**Oxidation resistance protein 1 (Oxr1) in Rattus norvegicus**

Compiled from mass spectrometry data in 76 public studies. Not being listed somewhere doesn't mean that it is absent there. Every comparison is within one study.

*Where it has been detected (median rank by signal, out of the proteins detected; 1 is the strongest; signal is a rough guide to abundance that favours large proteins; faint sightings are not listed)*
- visual cortex  rank 170 of 1900 (1 study)
- lateral septum  rank 240 of 3800 (1 study)
- neurointermediate lobe of pituitary  rank 380 of 7400 (2 studies, 360 to 400)
- hippocampus  rank 340 of 4200 (10 studies, middle half 200 to 420)
- neocortex  rank 310 of 3300 (1 study)
- medial prefrontal cortex  rank 360 of 4500 (1 study)
- medial amygdala  rank 420 of 4500 (1 study)
- nucleus accumbens  rank 570 of 5900 (2 studies, 400 to 740)
- cerebral cortex  rank 500 of 3900 (1 study)
- spinal cord  rank 640 of 5500 (4 studies, 280 to 1100)
- trigeminal ganglion  rank 620 of 4800 (1 study)
- frontal cortex  rank 780 of 5800 (2 studies, 190 to 1400)
- spermatids  rank 760 of 4200 (1 study)
- spermatocytes  rank 800 of 4300 (1 study)
- cerebellum molecular layer  rank 950 of 5100 (1 study)
- brain  rank 740 of 3000 (8 studies, middle half 530 to 840)
- cerebellar white matter  rank 960 of 4900 (1 study)
- retina  rank 430 of 690 (1 study)
- prostate  rank 1300 of 3900 (1 study)
- spinal dorsal horn  rank 840 of 1700 (1 study)
- submandibular gland  rank 1400 of 4700 (1 study)
- cortical neurons  rank 1500 of 4700 (1 study)
- right atrium  rank 1700 of 5700 (1 study)
- left atrium  rank 1700 of 5600 (1 study)
- right ventricle  rank 1700 of 5300 (1 study)
- left ventricle  rank 1800 of 5400 (1 study)
- INS-1E cells  rank 2700 of 10000 (1 study)
- PC12 cells  rank 1500 of 2900 (2 studies, 1100 to 1900)
- heart ventricle  rank 1400 of 2100 (1 study)
- liver  rank 2100 of 3600 (8 studies, middle half 1800 to 2400)
- heart  rank 2300 of 4400 (7 studies, 960 to 2600)
- heart left ventricle  rank 2000 of 3300 (4 studies, 1400 to 2400)
- cardiomyocytes  rank 2500 of 4700 (2 studies, 2200 to 2700)
- NR8383 cells  rank 2900 of 6000 (1 study)
- lung  rank 3300 of 7600 (2 studies, 2800 to 3700)
- cultured neuronal cells  rank 3000 of 6300 (1 study)
- testis  rank 2200 of 3100 (3 studies, 1700 to 2300)
- Sertoli cells  rank 2800 of 4400 (1 study)
- primitive heart tube  rank 3500 of 7100 (1 study)
- heart primordium  rank 4300 of 7200 (1 study)

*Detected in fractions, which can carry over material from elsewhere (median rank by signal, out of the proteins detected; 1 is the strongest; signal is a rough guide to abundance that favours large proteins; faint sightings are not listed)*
- hippocampus, synaptoneurosomes  rank 170 of 3800 (1 study)
- frontal cortex, synaptosomes  rank 240 of 6700 (1 study)
- prefrontal cortex, non-synaptic mitochondria  rank 110 of 960 (1 study)
- prefrontal cortex, cytosol  rank 130 of 1200 (2 studies)
- prefrontal cortex, synaptosol  rank 130 of 850 (1 study)
- striatum, membranes  rank 430 of 2400 (1 study)
- hippocampus, synaptosomes  rank 410 of 2100 (1 study)
- INS-1E cells, cytoplasm  rank 1500 of 6800 (1 study)

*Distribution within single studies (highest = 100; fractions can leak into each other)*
- brain 100, heart 11, testis 10, liver 9, down to kidney 2
- testis 100, skeletal muscle 75, lung 67, kidney 17
- fractions of INS-1E cells: cytoplasm 100, whole 33, nucleus 5, membranes 3

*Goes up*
- 3 days of differentiation vs undifferentiated myoblasts — membrane-enriched fraction of rat L6 myoblast cell line differentiated into myotubes — 1.5× (n=3)
- 7-day myotubes vs undifferentiated myoblasts — membrane-enriched fraction of rat L6 myoblast cell line differentiated into myotubes — 1.6× (n=3)

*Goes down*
- Tbx18 transduction vs GFP transduction — neonatal rat ventricular myocytes in culture — 1.3× (n=5)

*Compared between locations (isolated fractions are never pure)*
- brain vs liver — Rattus norvegicus — 4.4× higher (n=3)
- cytoplasm vs total lysate — Rattus norvegicus INS-1E cells — 1.8× higher (n=3)
- membrane fraction vs total lysate — Rattus norvegicus INS-1E cells — 14× lower (n=3)
- nucleus vs total lysate — Rattus norvegicus INS-1E cells — 6.8× lower (n=3)
- liver vs brain — Rattus norvegicus — 12× lower (n=8, technical repeats)
- leg muscle vs kidney — Rattus norvegicus — 3.3× higher (n=4)
- testis vs kidney — Rattus norvegicus — 5.9× higher (n=4)